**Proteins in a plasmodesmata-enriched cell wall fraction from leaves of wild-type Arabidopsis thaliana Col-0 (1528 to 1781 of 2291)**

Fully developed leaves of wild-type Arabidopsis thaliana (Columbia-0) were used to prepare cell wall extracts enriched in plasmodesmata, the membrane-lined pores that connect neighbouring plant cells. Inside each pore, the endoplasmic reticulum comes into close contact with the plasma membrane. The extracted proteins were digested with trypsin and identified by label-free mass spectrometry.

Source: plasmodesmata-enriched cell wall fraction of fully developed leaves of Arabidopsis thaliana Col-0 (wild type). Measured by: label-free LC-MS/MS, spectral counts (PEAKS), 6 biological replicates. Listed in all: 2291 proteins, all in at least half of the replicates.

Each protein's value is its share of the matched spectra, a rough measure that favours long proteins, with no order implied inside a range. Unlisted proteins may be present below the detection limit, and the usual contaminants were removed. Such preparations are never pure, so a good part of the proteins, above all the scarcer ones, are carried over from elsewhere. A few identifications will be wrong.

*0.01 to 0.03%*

| gene or accession | name | usual location |
| --- | --- | --- |
| ACLA-3 | ATP-citrate synthase alpha chain protein 3 | cytoplasm and cytosol |
| ACP4 | Acyl carrier protein 4, chloroplastic | plastid and chloroplast |
| ANN4 | Annexin D4 |  |
| At1g02080 | transcription regulators |  |
| At1g03680 | Thioredoxin M1, chloroplastic | plastid and chloroplast |
| At1g04800 | glycine-rich protein |  |
| At1g06690 | Uncharacterized oxidoreductase At1g06690, chloroplastic | plastid and chloroplast |
| At1g13190 | RNA-binding (RRM/RBD/RNP motifs) family protein |  |
| AT1G15140.1 | FAD/NAD(P)-binding oxidoreductase |  |
| AT1G20880 | RNA-binding (RRM/RBD/RNP motifs) family protein |  |
| At1g21680 | DPP6 N-terminal domain-like protein |  |
| At1g23130 | Polyketide cyclase/dehydrase and lipid transport superfamily protein |  |
| At1g29370 | Kinase-related protein of unknown function (DUF1296) |  |
| At1g42960 | expressed protein localized to the inner membrane of the chloroplast. |  |
| AT1G55160 | unknown protein |  |
| AT1G80030 | Molecular chaperone Hsp40/DnaJ family protein |  |
| At2g05540 | Glycine-rich protein family |  |
| At2g14880 | SWIB/MDM2 domain superfamily protein |  |
| At2g15270 | unknown protein |  |
| At2g16630 | Pollen Ole e 1 allergen and extensin family protein |  |
| At2g19780 | Leucine-rich repeat (LRR) family protein |  |
| At2g21160 | Translocon-associated protein subunit alpha | endoplasmic reticulum |
| At2g27140 | HSP20-like chaperones superfamily protein |  |
| At2g27290 | Protein of unknown function (DUF1279) |  |
| At2g31390 | Probable fructokinase-1 |  |
| AT2G32650 | plastid transcriptionally active 18 |  |
| AT2G34250 | SecY protein transport family protein |  |
| AT2G45990 | unknown protein |  |
| At3g10080 | Germin-like protein subfamily 3 member 2 | secreted and extracellular space |
| AT3G13990 | Kinase-related protein of unknown function (DUF1296) |  |
| At3g20230 | Ribosomal L18p/L5e family protein |  |
| At3g47070 | LOCATED IN: thylakoid, chloroplast thylakoid membrane, chloroplast, chloroplast envelope |  |
| At3g55410 | 2-oxoglutarate dehydrogenase, E1 component |  |
| At3g56460 | GroES-like zinc-binding alcohol dehydrogenase family protein |  |
| At3g57050 | Cystathionine beta-lyase, chloroplastic | plastid and chloroplast |
| At4g04940 | transducin family protein / WD-40 repeat family protein |  |
| AT4G10750.1 | Phosphoenolpyruvate carboxylase family protein |  |
| At4g18440 | L-Aspartase-like family protein |  |
| AT4G18810 | NAD(P)-binding Rossmann-fold superfamily protein |  |
| At4g21620 | glycine-rich protein |  |
| AT4G30720.1 | FAD/NAD(P)-binding oxidoreductase family protein |  |
| At4g34450 | Coatomer subunit gamma | cytoplasm and Golgi |
| AT5G03880.1 | Thioredoxin family protein |  |
| At5g08180 | H/ACA ribonucleoprotein complex subunit 2-like protein | nucleus and nucleolus |
| AT5G08540.1 | unknown protein |  |
| AT5G14030.1 | translocon-associated protein beta (TRAPB) family protein |  |
| At5g14170 | SWI/SNF complex component SNF12 homolog | nucleus |
| At5g16150 | Plastidic glucose transporter 4 | plastid and chloroplast |
| At5g18430 | GDSL esterase/lipase At5g18430 | secreted |
| At5g18460 | Protein of Unknown Function (DUF239) |  |
| AT5G19140 | Aluminium induced protein with YGL and LRDR motifs |  |
| At5g42720 | Glycosyl hydrolase family 17 protein |  |
| At5g42765 | INVOLVED IN: biological_process unknown |  |
| AT5G48240.1 | unknown protein |  |
| AT5G60160.1 | Zn-dependent exopeptidases superfamily protein |  |
| At5g65840 | Thioredoxin superfamily protein |  |
| At5g67630 | P-loop containing nucleoside triphosphate hydrolases superfamily protein |  |
| CAD7 | Cinnamyl alcohol dehydrogenase 7 |  |
| CALS10 | Callose synthase 10 | cell membrane |
| CARB | Carbamoyl phosphate synthase arginine-specific large chain, chloroplastic | plastid and chloroplast |
| CDSP32 | Thioredoxin-like protein CDSP32, chloroplastic | plastid and chloroplast |
| CGR2 | Probable pectin methylesterase CGR2 | Golgi |
| CHLI1 | Magnesium-chelatase subunit ChlI-1, chloroplastic | plastid and chloroplast |
| clpP1 | Chloroplastic ATP-dependent Clp protease proteolytic subunit 1 | plastid and chloroplast |
| CLPT1 | ATP-dependent Clp protease ATP-binding subunit CLPT1, chloroplastic | plastid and chloroplast |
| CLPT2 | ATP-dependent Clp protease ATP-binding subunit CLPT2, chloroplastic | plastid and chloroplast |
| CML20 | Probable calcium-binding protein CML20 |  |
| CRR41 | Protein CHLORORESPIRATORY REDUCTION 41, chloroplastic | plastid and chloroplast |
| CURT1C | Protein CURVATURE THYLAKOID 1C, chloroplastic | plastid and chloroplast |
| CYCLASE2 | Cyclase-like protein 2 | secreted and extracellular space |
| CYP22 | Peptidyl-prolyl cis-trans isomerase CYP22 |  |
| CYP83B1 | Cytochrome P450 83B1 | membrane |
| CYS4 | Cysteine proteinase inhibitor 4 | secreted |
| EIF(ISO)4G1 | Eukaryotic translation initiation factor isoform 4G-1 |  |
| EML3 | Protein EMSY-LIKE 3 | nucleus |
| EXLA1 | Expansin-like A1 | membrane |
| FAMT | Farnesoic acid carboxyl-O-methyltransferase |  |
| FKBP17-2 | Peptidyl-prolyl cis-trans isomerase FKBP17-2, chloroplastic | plastid and chloroplast |
| FKBP62 | Peptidyl-prolyl cis-trans isomerase FKBP62 | cytoplasm and nucleus |
| FLA2 | Fasciclin-like arabinogalactan protein 2 | cell membrane |
| FLA4 | Fasciclin-like arabinogalactan protein 4 | cell membrane |
| FTIP3 | FT-interacting protein 3 | endoplasmic reticulum and cytoplasm |
| FTSHI2 | Probable inactive ATP-dependent zinc metalloprotease FTSHI 2, chloroplastic | plastid and chloroplast |
| FUM2 | Fumarate hydratase 2 | cytoplasm and cytosol |
| GAMMACA1 | Gamma carbonic anhydrase 1, mitochondrial | mitochondrion |
| GEBP | GLABROUS1 enhancer-binding protein | nucleus and nucleolus |
| GLYR2 | Glyoxylate/succinic semialdehyde reductase 2, chloroplastic | plastid and chloroplast |
| GSTF10 | Glutathione S-transferase F10 | cytoplasm and cytosol |
| GUN4 | Tetrapyrrole-binding protein, chloroplastic | plastid and chloroplast |
| ILA | Protein ILITYHIA |  |
| IMDH1 | 3-isopropylmalate dehydrogenase 1, chloroplastic | plastid and chloroplast |
| ISPG | 4-hydroxy-3-methylbut-2-en-1-yl diphosphate synthase (ferredoxin), chloroplastic | plastid and chloroplast |
| LARP6B | La-related protein 6B | nucleus |
| LHCB2.2 | Chlorophyll a-b binding protein 2.2, chloroplastic | plastid and chloroplast |
| LYSA2 | Diaminopimelate decarboxylase 2, chloroplastic | plastid and chloroplast |
| MOS4 | Pre-mRNA-splicing factor SPF27 homolog | nucleus |
| MPA1 | Puromycin-sensitive aminopeptidase |  |
| MSL6 | Mechanosensitive ion channel protein 6 | membrane |
| MSR4 | Peptide methionine sulfoxide reductase A4, chloroplastic | plastid and chloroplast |
| NCBP | Eukaryotic translation initiation factor NCBP |  |
| ndhO | NAD(P)H-quinone oxidoreductase subunit O, chloroplastic | plastid and chloroplast |
| NRPA1 | DNA-directed RNA polymerase I subunit 1 | nucleus |
| NUG2 | Nuclear/nucleolar GTPase 2 | nucleus and nucleolus |
| NUP1 | Nuclear pore complex protein NUP1 | nucleus and nuclear pore complex |
| PAE8 | Pectin acetylesterase 8 | secreted and cell wall |
| PDH-E1 BETA/E1-BETA-2 | Pyruvate dehydrogenase E1 component subunit beta-2, chloroplastic | plastid and chloroplast |
| PER34 | Peroxidase 34 | secreted and vacuole |
| PERK15 | Proline-rich receptor-like protein kinase PERK15 | cell membrane |
| PFK3 | ATP-dependent 6-phosphofructokinase 3 | cytoplasm |
| PGD2 | 6-phosphogluconate dehydrogenase, decarboxylating 2 | cytoplasm and cytosol |
| PGM1 | 2,3-bisphosphoglycerate-independent phosphoglycerate mutase 1 | cytoplasm |
| PGR5 | Protein PROTON GRADIENT REGULATION 5, chloroplastic | plastid and chloroplast |
| PHB1 | Prohibitin-1, mitochondrial | mitochondrion |
| PIP1-1 | Aquaporin PIP1-1 | cell membrane |
| PLAT1 | PLAT domain-containing protein 1 | endoplasmic reticulum and plastid |
| PME41 | Probable pectinesterase/pectinesterase inhibitor 41 | secreted and cell wall |
| PNSB5 | Photosynthetic NDH subunit of subcomplex B 5, chloroplastic | plastid and chloroplast |
| PNSL5 | Photosynthetic NDH subunit of lumenal location 5, chloroplastic | plastid and chloroplast |
| RABA4B | Ras-related protein RABA4b | early endosome membrane and Golgi |
| RBG6 | Small ribosomal subunit protein mS86 | mitochondrion |
| RH6 | DEAD-box ATP-dependent RNA helicase 6 | cytoplasm and p-body |
| RLT2 | Homeobox-DDT domain protein RLT2 | nucleus |
| RPL10AA | Large ribosomal subunit protein uL1z |  |
| RPL13AD | Large ribosomal subunit protein uL13w |  |
| RPL18AD/RPL18A1 | Large ribosomal subunit protein eL20w |  |
| RPL5B | Large ribosomal subunit protein uL18y | cytoplasm and nucleus |
| RPN1A | 26S proteasome non-ATPase regulatory subunit 2 homolog A | nucleus and cytoplasm |
| RPN3A | 26S proteasome non-ATPase regulatory subunit 3 homolog A |  |
| RPS28C | Small ribosomal subunit protein eS28x | cytoplasm |
| SCPL20 | Serine carboxypeptidase-like 20 | secreted |
| SCY1 | Preprotein translocase subunit SCY1, chloroplastic | plastid and chloroplast |
| SOX | Sulfite oxidase | peroxisome |
| SPP2 | Probable sucrose-phosphatase 2 |  |
| SSU1 | 3-isopropylmalate dehydratase small subunit 1 | plastid and chloroplast |
| STP1 | Sugar transport protein 1 | cell membrane |
| SYP121 | Syntaxin-121 | cell membrane and Golgi |
| TPR1 | Topless-related protein 1 | nucleus |
| U1A | U1 small nuclear ribonucleoprotein A | nucleus and nucleolus |
| VRN1 | B3 domain-containing transcription factor VRN1 | nucleus |
| WDR12 | Ribosome biogenesis protein WDR12 homolog | nucleus and nucleolus |
| XTH22 | Xyloglucan endotransglucosylase/hydrolase protein 22 | secreted and cell wall |

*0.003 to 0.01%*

| symbol | name | usual location |
| --- | --- | --- |
| ABC1K8 | Protein ACTIVITY OF BC1 COMPLEX KINASE 8, chloroplastic | plastid and chloroplast |
| ACX4 | Acyl-coenzyme A oxidase 4, peroxisomal | glyoxysome and peroxisome |
| AN | C-terminal binding protein AN | cytoplasm and Golgi |
| APA3 | Aspartic proteinase A3 | secreted |
| At1g04420 | NAD(P)-linked oxidoreductase superfamily protein |  |
| At1g10490 | RNA cytidine acetyltransferase 1 | nucleus and nucleolus |
| At1g10580 | Transducin/WD40 repeat-like superfamily protein |  |
| AT1G10590 | Nucleic acid-binding, OB-fold-like protein |  |
| AT1G15280 | CASC3/Barentsz eIF4AIII binding |  |
| At1g16350 | Inosine-5'-monophosphate dehydrogenase 2 | cytoplasm |
| At1g24050 | RNA-processing, Lsm domain |  |
| AT1G60640 | unknown protein |  |
| At1g67870 | glycine-rich protein |  |
| AT1G74910.1 | ADP-glucose pyrophosphorylase family protein |  |
| At1g80170 | Probable polygalacturonase At1g80170 | secreted and cell wall |
| At2g21960 | unknown protein |  |
| AT2G24420 | DNA repair ATPase-related |  |
| At2g28600 | P-loop containing nucleoside triphosphate hydrolases superfamily protein |  |
| At2g32240 | FUNCTIONS IN: molecular_function unknown |  |
| At2g39960 | Signal peptidase complex subunit 2 | endoplasmic reticulum |
| At2g40430 | Ribosome biogenesis protein NOP53 | nucleus and nucleolus |
| At2g43945 | unknown protein |  |
| At2g45520 | unknown protein |  |
| AT3G01130 | unknown protein |  |
| At3g03070 | NADH dehydrogenase [ubiquinone] iron-sulfur protein 6, mitochondrial | mitochondrion |
| At3g05070 | At3g05070 |  |
| At3g12300 | unknown protein |  |
| At3g15980 | Coatomer subunit beta'-3 | cytoplasm and Golgi |
| At3g17020 | Adenine nucleotide alpha hydrolases-like superfamily protein |  |
| At3g51510 | unknown protein |  |
| At3g51890 | Clathrin light chain 3 | cytoplasmic vesicle membrane and membrane |
| AT3G56130 | biotin/lipoyl attachment domain-containing protein |  |
| At3g62330 | Zinc knuckle (CCHC-type) family protein |  |
| At4g29480 | Mitochondrial ATP synthase subunit G protein |  |
| At4g30010 | unknown protein |  |
| AT4G36195 | Serine carboxypeptidase S28 family protein |  |
| AT5G08060.1 | unknown protein |  |
| At5g12110 | Elongation factor 1-beta 1 | cell membrane |
| At5g13850 | Nascent polypeptide-associated complex subunit alpha-like protein 3 |  |
| At5g14050 | U3 small nucleolar RNA-associated protein 18 homolog | nucleus and nucleolus |
| At5g15750 | Alpha-L RNA-binding motif/Ribosomal protein S4 family protein |  |
| At5g19250 | Uncharacterized GPI-anchored protein At5g19250 | cell membrane |
| At5g24165 | unknown protein |  |
| AT5G25754 | RNA polymerase I-associated factor PAF67 |  |
| At5g35170 | Adenylate kinase 5, chloroplastic | plastid and chloroplast |
| AT5G46020.1 |  |  |
| At5g50150 | Protein of Unknown Function (DUF239) |  |
| At5g56890 | Protein kinase superfamily protein |  |
| At5g62140 | unknown protein |  |
| BCCP1 | Biotin carboxyl carrier protein of acetyl-CoA carboxylase 1, chloroplastic | plastid and chloroplast |
| BGAL3 | Beta-galactosidase 3 | secreted and extracellular space |
| CCD1 | Carotenoid 9,10(9',10')-cleavage dioxygenase 1 | cytoplasm |
| CCT1 | T-complex protein 1 subunit alpha | cytoplasm |
| CCT4 | T-complex protein 1 subunit delta | cytoplasm |
| CHR12 | Probable ATP-dependent DNA helicase CHR12 | nucleus |
| CLPP2 | ATP-dependent Clp protease proteolytic subunit 2, mitochondrial | mitochondrion |
| CLPP4 | ATP-dependent Clp protease proteolytic subunit 4, chloroplastic | plastid and chloroplast |
| CPP1 | Protein CHAPERONE-LIKE PROTEIN OF POR1, chloroplastic | mitochondrion and plastid |
| CYP38 | Peptidyl-prolyl cis-trans isomerase CYP38, chloroplastic | plastid and chloroplast |
| CYP83A1 | Cytochrome P450 83A1 | endoplasmic reticulum |
| DRG3 | Developmentally-regulated G-protein 3 |  |
| EMB2731 | ER membrane protein complex subunit 8/9 homolog |  |
| FLA17 | Fasciclin-like arabinogalactan protein 17 | secreted |
| GDH3 | Glycine cleavage system H protein 3, mitochondrial | mitochondrion |
| GLB1 | Nitrogen regulatory protein P-II homolog | plastid and chloroplast |
| GRXC2 | Glutaredoxin-C2 | cytoplasm |
| GSA1 | Glutamate-1-semialdehyde 2,1-aminomutase 1, chloroplastic | plastid and chloroplast |
| HEN2 | DExH-box ATP-dependent RNA helicase DExH10 | nucleus and nucleoplasm |
| HIPP26 | Heavy metal-associated isoprenylated plant protein 26 | nucleus and cell membrane |
| HIPP33 | Heavy metal-associated isoprenylated plant protein 33 |  |
| HSBP | Heat shock factor-binding protein | nucleus and cytoplasm |
| KAKU4 | Protein KAKU4 | nucleus |
| LECRK41 | L-type lectin-domain containing receptor kinase IV.1 | membrane |
| LHCA6 | Photosystem I chlorophyll a/b-binding protein 6, chloroplastic | plastid and chloroplast |
| LRR1 | Leucine-rich repeat protein 1 |  |
| LTP1 | Non-specific lipid-transfer protein 1 | secreted and cell wall |
| LTP6 | Non-specific lipid-transfer protein 6 |  |
| MSRB2 | Peptide methionine sulfoxide reductase B2, chloroplastic | plastid and chloroplast |
| NCL | Sodium/calcium exchanger NCL | cell membrane and vacuole |
| NTRC | NADPH-dependent thioredoxin reductase 3 | plastid and chloroplast |
| OASC | Cysteine synthase, mitochondrial | mitochondrion |
| OEP163 | Outer envelope pore protein 16-3, chloroplastic/mitochondrial | plastid and chloroplast |
| OHP1 | Light-harvesting complex-like protein OHP1, chloroplastic | plastid and chloroplast |
| PFD5 | Prefoldin subunit 5 | cytoplasm and nucleus |
| PFK7 | ATP-dependent 6-phosphofructokinase 7 | cytoplasm |
| PGIC | Glucose-6-phosphate isomerase, cytosolic | cytoplasm |
| PMEI11 | Pectinesterase inhibitor 11 | secreted and extracellular space |
| PMEI6 | Pectinesterase inhibitor 6 | secreted and extracellular space |
| PPA5 | Soluble inorganic pyrophosphatase 5 | cytoplasm |
| PPAN | Peter Pan-like protein |  |
| PROC1 | Pyrroline-5-carboxylate reductase | cytoplasm |
| PSAK | Photosystem I reaction center subunit psaK, chloroplastic | plastid and chloroplast |
| PSRP5 | Large ribosomal subunit protein cL37 | plastid and chloroplast |
| PTAC7 | Protein PLASTID TRANSCRIPTIONALLY ACTIVE 7 | plastid and chloroplast |
| RAD52-2 | DNA repair RAD52-like protein 2, chloroplastic | plastid and chloroplast |
| RAN1/RAN2/RAN3 | GTP-binding nuclear protein Ran-1 | nucleus |
| RD21B | Probable cysteine protease RD21B |  |
| RPP3B | Large ribosomal subunit protein P3y |  |
| RPT4B/RPT4A | 26S proteasome regulatory subunit S10B homolog B | cytoplasm and nucleus |
| RSZ22 | Serine/arginine-rich splicing factor RSZ22 | nucleus and nucleolus |
| SBT3.3 | Subtilisin-like protease SBT3.3 | secreted and extracellular space |
| SCPL23 | Putative serine carboxypeptidase-like 23 | secreted |
| SEC24A | Protein transport protein SEC24 A | cytoplasmic vesicle and copii-coated vesicle membrane |
| SFGH | S-formylglutathione hydrolase |  |
| SPPA | Serine protease SPPA, chloroplastic | plastid and chloroplast |
| SRP9 | Signal recognition particle 9 kDa protein | cytoplasm |
| TED6 | Protein TRACHEARY ELEMENT DIFFERENTIATION-RELATED 6 | cell membrane and secreted |
| TPLATE | Protein TPLATE | cytoplasm and cytoskeleton |
| TS1 | Threonine synthase 1, chloroplastic | plastid and chloroplast |
| VIP3 | WD repeat-containing protein VIP3 | nucleus and cytoplasm |
| XTH23 | Probable xyloglucan endotransglucosylase/hydrolase protein 23 | secreted and cell wall |
| ycf4 | Photosystem I assembly protein Ycf4 | plastid and chloroplast |
| ZDS1 | Zeta-carotene desaturase, chloroplastic/chromoplastic | plastid and chloroplast |